== Caenorhabditis elegans Uncharacterized protein (CELE_ZK1058.9) ==

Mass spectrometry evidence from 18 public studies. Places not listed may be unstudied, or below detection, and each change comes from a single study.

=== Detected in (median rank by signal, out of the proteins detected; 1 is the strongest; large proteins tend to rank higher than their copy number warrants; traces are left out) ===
whole body; #950 of 5100 (4 studies, 500 to 1300)
whole animal; #1100 of 4700 (2 studies, 810 to 1400)
whole worm; #740 of 1400 (1 study)
whole organism; #1400 of 4100 (6 studies, 350 to 1800)
adult worm; #1100 of 2100 (1 study)
young adult; #2000 of 4900 (1 study)

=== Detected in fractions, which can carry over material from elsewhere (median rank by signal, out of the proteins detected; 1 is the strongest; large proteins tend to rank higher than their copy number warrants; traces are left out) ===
whole animal, insoluble fraction; #550 of 3900 (1 study)

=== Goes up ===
single whole adult Caenorhabditis elegans worms; adult day 10 vs adult day 1: 2.1-fold (n=10)
single whole adult Caenorhabditis elegans worms; adult day 5 vs adult day 1: 1.8-fold (n=11)
whole L1 larvae of Caenorhabditis elegans lin-52(n771) mutants; UV-B (60 mJ/cm2, 6 h) vs mock treatment: 1.6-fold (n=5)
insoluble protein aggregates from Caenorhabditis elegans; day 6 vs day 0, wild type: 2.2-fold (n=3)

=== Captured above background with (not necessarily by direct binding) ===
immunoprecipitates from wild-type Caenorhabditis elegans at day 5 of adulthood; anti-Lys48-linked polyubiquitin IP vs anti-FLAG control IP: 4.8-fold (n=3)
TurboID proximity-labelling pull-downs from adult Caenorhabditis elegans; TurboID::PRG-1 pull-down vs TurboID::PIE-1 3'UTR control: 3.4-fold (n=3)